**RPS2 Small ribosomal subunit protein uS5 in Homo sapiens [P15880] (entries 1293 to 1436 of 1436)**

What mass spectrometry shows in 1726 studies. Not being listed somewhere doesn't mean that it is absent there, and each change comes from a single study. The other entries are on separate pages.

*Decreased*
- day 4 vs day 0 of neuronal differentiation — H9 human embryonic stem cells differentiating into induced neurons by NGN2 induction — 1.7x (n=2)
- day 6 vs day 0 of neuronal differentiation — H9 human embryonic stem cells differentiating into induced neurons by NGN2 induction — 1.9x (n=2)
- day 8 vs day 0 of neuronal differentiation — H9 human embryonic stem cells differentiating into induced neurons by NGN2 induction — 1.8x (n=2); this study has 2 more such comparisons
- 9 days of differentiation vs undifferentiated iPSCs — human iPSC-derived NGN2-induced glial-free excitatory neurons (igNeurons) differentiated from iPSCs — 3.4x (n=3)
- day 40 neurons vs undifferentiated iPSCs — human iPSC-derived NGN2-induced glial-free excitatory neurons (igNeurons) differentiated from iPSCs — 5x (n=3)
- day 7 of neuronal induction vs undifferentiated iPSCs — human iPSC-derived cells carrying doxycycline-inducible NGN2, cultured feeder-free — 2x (n=3)
- day 14 of neuronal induction vs undifferentiated iPSCs — human iPSC-derived cells carrying doxycycline-inducible NGN2, cultured feeder-free — 1.9x (n=3)
- day 60 vs day 5 of maturation, wild type — human iPSC-derived cardiomyocytes — 1.7x (n=3)
- day 60 vs day 5 of maturation, cTnC D65A mutant — human iPSC-derived cardiomyocytes — 1.5x (n=3)
- day 17 of differentiation vs day 0 — human induced pluripotent stem cells differentiated into keratinocytes in culture — 1.7x (n=5)
- day 7 of neuronal differentiation vs undifferentiated iPSCs — human KOLF2.1J iPSCs differentiated into neurons in culture — 1.9x (n=5)
- day 10 of neuronal differentiation vs undifferentiated iPSCs — human KOLF2.1J iPSCs differentiated into neurons in culture — 2x (n=5)
- day 14 of neuronal differentiation vs undifferentiated iPSCs — human KOLF2.1J iPSCs differentiated into neurons in culture — 2.3x (n=5)
- day 21 of neuronal differentiation vs undifferentiated iPSCs — human KOLF2.1J iPSCs differentiated into neurons in culture — 2.4x (n=5)
- day 28 of neuronal differentiation vs undifferentiated iPSCs — human KOLF2.1J iPSCs differentiated into neurons in culture — 2.9x (n=5)
- day 3 vs day 0 of doxycycline-induced NGN3 differentiation — human NGN3-inducible iPSC-derived neurons (NGN3m line) differentiated in culture — 1.6x (n=3)
- day 5 vs day 0 of doxycycline-induced NGN3 differentiation — human NGN3-inducible iPSC-derived neurons (NGN3m line) differentiated in culture — 2.5x (n=3)
- day 5 vs day 3 of doxycycline-induced NGN3 differentiation — human NGN3-inducible iPSC-derived neurons (NGN3m line) differentiated in culture — 1.5x (n=3)
- day 7 of differentiation vs day 0 iPSCs — human Ff-I01 iPSCs differentiated into hepatocyte-like cells in 2D culture — 2.4x (n=3)
- day 9 of differentiation vs day 0 iPSCs — human Ff-I01 iPSCs differentiated into hepatocyte-like cells in 2D culture — 1.5x (n=3)
- day 11 of differentiation vs day 0 iPSCs — human Ff-I01 iPSCs differentiated into hepatocyte-like cells in 2D culture — 1.3x (n=3)
- day 13 of differentiation vs day 0 iPSCs — human Ff-I01 iPSCs differentiated into hepatocyte-like cells in 2D culture — 1.9x (n=3)
- day 17 of differentiation vs day 0 iPSCs — human Ff-I01 iPSCs differentiated into hepatocyte-like cells in 2D culture — 2.3x (n=2)
- apical-out suspension culture vs Matrigel culture, both in differentiation medium for 6 days — human jejunal enteroids derived from adult stem cells — 1.6x (n=4)
- differentiation day 2 (48 h) vs proliferating myoblasts (day -1) — immortalized human KM155C25 skeletal muscle satellite cells — 1.3x (n=3)
- differentiation day 3 (72 h) vs proliferating myoblasts (day -1) — immortalized human KM155C25 skeletal muscle satellite cells — 1.4x (n=3)
- differentiation day 4 (96 h) vs proliferating myoblasts (day -1) — immortalized human KM155C25 skeletal muscle satellite cells — 1.4x (n=3)
- day 15 of differentiation vs day 0, wild type — human LUHMES cells differentiated towards neurons in culture — 2.6x (n=3)
- co-culture with neural progenitor cells vs spheroids alone — human MCF-7 breast cancer cells FACS-sorted from 3D spheroids — 1.4x (n=4)
- palbociclib (7 days) vs DMSO, in serum-containing medium — human MDA-MB-231 breast cancer cells — 1.7x (n=2)
- palbociclib (7 days) vs DMSO — serum-free culture medium of human MDA-MB-231 breast cancer cells — 1.4x (n=3)
- MDA-MB-231 triple-negative breast cancer cells vs non-tumorigenic MCF-10A cells — human MDA-MB-231 breast cancer cells vs human MCF-10A breast epithelial cells — 1.5x (n=9)
- 100 nM crenolanib vs DMSO control — extracellular vesicles secreted by human MOLM-14 acute myeloid leukemia cells — 2.7x (n=3)
- 10 nM crenolanib plus 50 nM HPI-1 vs DMSO control — extracellular vesicles secreted by human MOLM-14 acute myeloid leukemia cells — 2.6x (n=3)
- interferon gamma (M1 polarisation) vs M-CSF-only control — surface proteins of human monocyte-derived macrophages differentiated in culture from CD14+ blood monocytes — 2x (n=2)
- differentiation time point 10 vs time point 1 — human iPSC-derived patterned motor neurons — 2.4x (n=2)
- day 21 neural stem cells vs day 0 iPSCs — 3D neural stem cell spheroids derived from human SBAD2 iPSCs by neural induction vs human SBAD2 induced pluripotent stem cells — 2.2x (n=5)
- acinar cell carcinoma vs normal — formalin-fixed paraffin-embedded pancreas tissue from people — 1.6x (n=9)
- pancreatoblastoma vs normal — formalin-fixed paraffin-embedded pancreas tissue from people — 1.6x (n=9)
- pancreatic ductal adenocarcinoma vs normal — formalin-fixed paraffin-embedded pancreas tissue from people — 3x (n=9)
- 500 nM brequinar (7 days) vs DMSO — human PaTu-8902 pancreatic cancer cells — 1.6x (n=3)
- 5 uM brequinar (7 days) vs DMSO — human PaTu-8902 pancreatic cancer cells — 1.9x (n=3)
- 5 uM brequinar (24 h) vs DMSO — human PaTu-8988T pancreatic cancer cells — 1.3x (n=3)
- day 8 vs day 0 of neuronal induction, 2D culture — human ReNcell neural stem cells differentiated into neurons — 1.4x (n=2)
- day 18 vs day 0 of neuronal induction, 2D culture — human ReNcell neural stem cells differentiated into neurons — 1.4x (n=2)
- differentiated vs undifferentiated, wild type — human SH-SY5Y neuroblastoma cells — 1.8x (n=3)
- retinoic acid in 10% FBS for 6 days vs undifferentiated — human SH-SY5Y neuroblastoma cells — 1.9x (n=3)
- retinoic acid then retinoic acid plus TPA in 10% FBS for 6 days vs undifferentiated — human SH-SY5Y neuroblastoma cells — 1.8x (n=3)
- retinoic acid in 3% FBS for 6 days vs undifferentiated — human SH-SY5Y neuroblastoma cells — 1.8x (n=3)
- retinoic acid then retinoic acid plus TPA in 3% FBS for 6 days vs undifferentiated — human SH-SY5Y neuroblastoma cells — 1.5x (n=3)
- leiomyosarcoma vs undifferentiated pleomorphic sarcoma — formalin-fixed paraffin-embedded soft tissue sarcoma tumours from patients — 1.5x (n=10)
- periprosthetic joint infection vs non-infectious arthroplasty failure — sonicate fluid from arthroplasty components removed at revision surgery from people — 1.5x (n=24)
- 8 days vs 0 min of differentiation — human pluripotent stem cells differentiating into cerebral organoids — 1.3x (n=4)
- FB23-2 (8 µM, 24 h) vs DMSO — patient-derived SU-DIPGXIII diffuse midline glioma cells — 1.5x (n=3)
- oxaliplatin vs untreated, both with scramble siRNA — human SW620 colorectal cancer cells — 4.5x (n=3)
- oxaliplatin vs untreated, both with OGT knockdown — human SW620 colorectal cancer cells — 3.4x (n=3)
- TNF plus cycloheximide (24 h) vs before treatment — culture supernatant of human THP-1 cells — 1.7x (n=4)
- TNF plus Smac mimetic plus IDN-6556 (7 h) vs untreated — culture supernatant of human U937 cells — 1.7x (n=4)
- DON plus prostratin vs untreated — human U937 promonocytic cells — 1.3x (n=3)
- reconditioning with whole blood vs decellularized — tissue-engineered human veins — 1.5x (n=15)

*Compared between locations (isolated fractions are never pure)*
- anion exchange early peak vs protein extract — guanidine-HCl extracts of thoracic aortic aneurysm tissue from patients — 13x lower (n=3)
- density fraction 7 (mitochondria-enriched EVs) vs fraction 4 (endo-lysosomal-enriched EVs) — extracellular vesicles isolated by density gradient from postmortem brain tissue of individuals with Alzheimer's disease — 1.7x higher (n=8)
- density fraction 8 vs fraction 1 — extracellular vesicles isolated by density gradient from postmortem brain tissue of individuals with Alzheimer's disease — 3x higher (n=5)
- P1 subpopulation vs unfractionated bulk sEVs — Homo sapiens cardiac progenitor cells extracellular vesicles — 2.5x lower (n=4)
- nucleus vs cytosol, resting cells — Homo sapiens CD4+ T cells — 2.9x lower (n=3)
- membrane/organelle fraction vs cytosol, resting cells — Homo sapiens CD4+ T cells — 2.6x lower (n=3)
- nucleus vs cytoplasm in mock-infected cells — Homo sapiens cultured cells — 2x higher (n=4)
- exomeres vs extracellular vesicle pellet, 2D culture — conditioned medium of human DiFi colorectal cancer cells — 3.4x lower (n=3)
- supermeres vs extracellular vesicle pellet, 2D culture — conditioned medium of human DiFi colorectal cancer cells — 11x lower (n=3)
- exomeres vs extracellular vesicle pellet, 3D culture — conditioned medium of human DiFi colorectal cancer cells — 2.4x lower (n=3)
- supermeres vs extracellular vesicle pellet, 3D culture — conditioned medium of human DiFi colorectal cancer cells — 19x lower (n=3)
- non-vesicular fraction vs small EVs — conditioned medium of human DiFi colorectal cancer cells grown in a 3D hollow-fiber bioreactor — quantified only in Non-vesicular (n=4)
- fibroblasts vs iPSCs — Homo sapiens — 1.4x lower (n=3)
- nuclear vs cytoplasmic fraction, mock-infected — Homo sapiens foreskin fibroblasts — 2.2x lower (n=3)
- nuclear fraction vs cytoplasmic fraction — Homo sapiens HEK293F cells — 2.5x lower (n=4)
- microsomes vs cell lysate — human HEK293T cells expressing cleavable epitope-tagged REEP5 — 2.4x higher (n=3)
- microsomes vs cell lysate — human HEK293T cells expressing cleavable epitope-tagged SEC61b — 4.8x higher (n=3)
- 30,000 g pellet vs 10,000 g pellet — extracellular vesicles from conditioned medium of human Jurkat cells — 1.7x lower (n=3)
- low-density vs normal-density neutrophils, both from G-CSF-treated donors — Homo sapiens — 2x higher (n=6)
- MoVes vs small EVs — extracellular vesicles from human MDA-MB-231 breast cancer cells — 1.8x lower (n=3)
- nucleus vs whole cell input — human neural stem cells — 2.5x lower (n=4)
- nucleus vs cytosol — human neural stem cells — 2.6x lower (n=4)
- islets vs exocrine tissue, non-pregnant — Homo sapiens — 2.2x lower (n=6)
- stroma vs tumor epithelium — Homo sapiens — 2x lower (n=15)
- RKO cells vs iPSCs — Homo sapiens — 1.5x lower (n=3)
- small extracellular vesicles vs cell lysate — human SW480 colorectal cancer cells — 2.8x lower (n=3)
- large extracellular vesicles vs cell lysate — human SW480 colorectal cancer cells — 2.4x lower (n=3)
- small membrane-bound remnants vs cell lysate — human SW480 colorectal cancer cells — 1.5x higher (n=3)
- small extracellular vesicles vs cell lysate — human SW620 colorectal cancer cells — 15x lower (n=3)
- large extracellular vesicles vs cell lysate — human SW620 colorectal cancer cells — 4.6x lower (n=3)

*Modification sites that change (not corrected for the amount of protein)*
- K114 ubiquitination (diGly remnant on lysine) (P15880): CCNF knockout vs wild type — human SH-SY5Y cells — 2.6x lower (n=4)
- K176 ubiquitination (diGly remnant on lysine) (P15880): CCNF knockout vs wild type — human SH-SY5Y cells — 2.1x lower (n=4)
- K183 acetylation (P15880): MS-275 (3 µM, 24 h) vs untreated — human HAP1 cells — 1.4x higher (n=3)
- K263 ubiquitination (diGly remnant on lysine) (P15880): CCNF knockout vs wild type — human SH-SY5Y cells — 2.5x lower (n=4)
- K275 ubiquitination (GlyGly-Lys) (P15880): SARS-CoV-2 infection (24 h) vs mock — human A549-ACE2 cells — 2.5x lower (n=4)
- K275 acetylation (P15880): HDAC3 knockout with catalytically inactive HDAC3 vs wild type — human HAP1 cells — 1.3x lower (n=3)
- K58 ubiquitylation (GlyGly on lysine) (P15880): atrial fibrillation vs sinus rhythm — left atrial appendage tissue of patients undergoing cardiac valve surgery — 1.6x higher (n=3)
- K58 ubiquitination (diGly remnant on lysine) (P15880): CCNF knockout vs wild type — human SH-SY5Y cells — 2.4x lower (n=4)
- K65 ubiquitination (GlyGly-Lys) (P15880): SARS-CoV-2 infection (24 h) vs mock — human A549-ACE2 cells — 1.6x higher (n=4)
- K65 ubiquitination (diGly remnant on lysine) (P15880): CCNF knockout vs wild type — human SH-SY5Y cells — 1.6x lower (n=4)
- S264 phosphorylation (P15880): calcium ionophore-derived EVs (30 min) vs PBS — human HMEC-1 microvascular endothelial cells — 2.3x lower (n=3)
- S264 phosphorylation (P15880): activation for 6 h vs unstimulated — human Jurkat T cells — 1.9x lower (n=3)
- S264 phosphorylation (P15880): cisplatin for 24 h vs untreated, V5-CT45 cells — human OVCAR5 ovarian cancer cells — 2.2x lower (n=4)
- S264 phosphorylation (P15880): LB-100 (4 µM, 12 h) vs untreated — human SW-480 colorectal adenocarcinoma cells — 1.9x higher (n=4)
- S264 phosphorylation (P15880): MRTX1257 (72 h) vs DMSO — human SW837 colorectal cancer cells — 2.1x lower (n=4)
- S281 phosphorylation (P15880): hypoxia and glucose deprivation vs normoxia and glucose-replete — human 5637 bladder cancer cells — 1.6x lower (n=3)
- S281 phosphorylation (P15880): CT45 siRNA vs control siRNA, carboplatin — human 59M ovarian cancer cells — 3.3x lower (n=4)
- S281 phosphorylation (P15880): monkeypox virus infection (12 h) vs mock — human foreskin fibroblast HFF-1 cells — 240x higher (n=5)
- S281 phosphorylation (P15880): monkeypox virus infection (24 h) vs mock — human foreskin fibroblast HFF-1 cells — 170x higher (n=5)
- S281 phosphorylation (P15880): activation for 15 min vs unstimulated — human Jurkat T cells — 99x lower (n=3)
- S281 phosphorylation (P15880): overnight delay vs direct processing, both snap-frozen — mononuclear cells from acute myeloid leukemia patient blood, snap-frozen — 14x higher (n=2)
- S281 phosphorylation (P15880): vvDD-IL2 vaccinia virus infection vs mock — human PANC-1 pancreatic carcinoma cells — 2.7x higher (n=4)
- S281 phosphorylation (P15880): DYRK1A(WT)-SFB overexpression vs parental — human RPE-1 retinal pigment epithelial cells — 1.4x higher (n=4)
- S281 phosphorylation (P15880): kinase-dead DYRK1A(K188R)-SFB vs wild-type DYRK1A-SFB overexpression — human RPE-1 retinal pigment epithelial cells — 1.8x lower (n=4)
- S281 phosphorylation (P15880): SCF (8 min) vs untreated — human skin-derived mast cells cultured from skin — 4.2x lower (n=3)
- S281 phosphorylation (P15880): SCF (30 min) vs untreated — human skin-derived mast cells cultured from skin — 5.3x lower (n=3)
- S281 phosphorylation (P15880): SCF (8 min) vs untreated — human skin-derived mast cells cultured from foreskin tissue — 4.2x lower (n=3)
- S281 phosphorylation (P15880): SCF (30 min) vs untreated — human skin-derived mast cells cultured from foreskin tissue — 5.3x lower (n=3)
- S77 phosphorylation (P15880): 10% serum (10 min) vs untreated — human cardiac myocytes (HCM) in culture — 2.3x lower (n=4)
- S77 phosphorylation (P15880): 10% serum (10 min) vs untreated — human DLD-1 cells — 2x lower (n=4)
- S77 phosphorylation (P15880): 10% serum (10 min) vs untreated — human ML-1 cells — 2.4x lower (n=4)
- S85 phosphorylation (P15880): 30 min anti-IgM stimulation vs unstimulated, both with DMSO solvent — human BL-2 Burkitt lymphoma cells — 3.2x higher (n=2)
- T252 phosphorylation (P15880): 30 min anti-IgM stimulation vs unstimulated, both with DMSO solvent — human BL-2 Burkitt lymphoma cells — 2.7x higher (n=2)
- T270 phosphorylation (P15880): vvDD-IL2 vaccinia virus infection vs mock — human PANC-1 pancreatic carcinoma cells — 4.3x higher (n=4)
- T276 phosphorylation (P15880): monkeypox virus infection (24 h) vs mock — human foreskin fibroblast HFF-1 cells — quantified only in MPXV 24 h (n=5)
- T276 phosphorylation (P15880): vvDD-IL2 vaccinia virus infection vs mock — human PANC-1 pancreatic carcinoma cells — 2.1x higher (n=4)
- T278 phosphorylation (P15880): monkeypox virus infection (24 h) vs mock — human foreskin fibroblast HFF-1 cells — quantified only in MPXV 24 h (n=5)
- T278 phosphorylation (P15880): vvDD-IL2 vaccinia virus infection vs mock — human PANC-1 pancreatic carcinoma cells — 2.5x higher (n=4)
- T285 phosphorylation (P15880): 10% serum (10 min) vs untreated — human cardiac myocytes (HCM) in culture — 30x higher (n=4)
- T285 phosphorylation (P15880): monkeypox virus infection (6 h) vs mock — human foreskin fibroblast HFF-1 cells — 36x higher (n=5)
- T285 phosphorylation (P15880): monkeypox virus infection (12 h) vs mock — human foreskin fibroblast HFF-1 cells — 210x higher (n=5)
- T285 phosphorylation (P15880): monkeypox virus infection (24 h) vs mock — human foreskin fibroblast HFF-1 cells — 200x higher (n=5)
- T285 phosphorylation (P15880): 10% serum (10 min) vs untreated — human ML-1 cells — 17x higher (n=4)
- T285 phosphorylation (P15880): vvDD-IL2 vaccinia virus infection vs mock — human PANC-1 pancreatic carcinoma cells — 2.2x higher (n=4)
- T292 phosphorylation (P15880): monkeypox virus infection (12 h) vs mock — human foreskin fibroblast HFF-1 cells — 120x higher (n=5)
- T292 phosphorylation (P15880): vvDD-IL2 vaccinia virus infection vs mock — human PANC-1 pancreatic carcinoma cells — 2.3x higher (n=4)
- T293 phosphorylation (P15880): monkeypox virus infection (24 h) vs mock — human foreskin fibroblast HFF-1 cells — quantified only in MPXV 24 h (n=5)
- T293 phosphorylation (P15880): vvDD-IL2 vaccinia virus infection vs mock — human PANC-1 pancreatic carcinoma cells — 2.3x higher (n=4)
- T293 phosphorylation (P15880): DYRK1A(WT)-SFB overexpression vs parental — human RPE-1 retinal pigment epithelial cells — 1.6x lower (n=4)
- T293 phosphorylation (P15880): kinase-dead DYRK1A(K188R)-SFB vs wild-type DYRK1A-SFB overexpression — human RPE-1 retinal pigment epithelial cells — 1.4x higher (n=4)
- Y133 tyrosine phosphorylation (P15880): 3-IB-PP1 (15 min) vs DMSO — human TMD8 B-cell lymphoma cells expressing analog-sensitive CSK-T266G — 1.5x lower (n=2)
- Y133 phosphotyrosine (P15880): ETC-159 (56 h) vs vehicle — orthotopic xenograft tumours of human HPAF-II pancreatic cancer cells in NSG mice — 1.6x lower (n=5)
- Y266 phosphotyrosine (P15880): pirtobrutinib vs DMSO in wild-type BTK cells — human TMD8 lymphoma cells expressing BTK — 1.9x lower (n=2)
- Y266 phosphotyrosine (P15880): pirtobrutinib vs DMSO in BTK L528W cells — human TMD8 lymphoma cells expressing BTK — 2x lower (n=3)